## WIPF2 WAS/WASL-interacting protein family member 2, Macaca mulatta [G7NI88]

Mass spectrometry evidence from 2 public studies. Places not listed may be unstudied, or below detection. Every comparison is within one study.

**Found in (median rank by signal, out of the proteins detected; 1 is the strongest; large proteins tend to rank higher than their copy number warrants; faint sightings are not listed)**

  supramarginal gyrus — no. 1800 of 6200 (1 study)
  hippocampus — no. 1800 of 5800 (1 study)
  superior temporal gyrus — no. 1900 of 6000 (1 study)
  frontal pole — no. 2000 of 6000 (1 study)
  hypothalamus — no. 2100 of 6100 (1 study)
  ileocecum — no. 2700 of 5300 (1 study)
  pancreas — no. 3200 of 5300 (1 study)
  skin of back — no. 3400 of 5300 (1 study)
  adrenal gland — no. 4300 of 7100 (1 study)
  spleen — no. 4200 of 6400 (1 study)
  pituitary gland — no. 4500 of 7200 (1 study)
  stomach — no. 4400 of 6600 (1 study)

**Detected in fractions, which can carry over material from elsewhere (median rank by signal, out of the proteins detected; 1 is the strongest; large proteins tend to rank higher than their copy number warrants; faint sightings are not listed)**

  prefrontal cortex, heat-stable fraction — no. 130 of 1200 (1 study)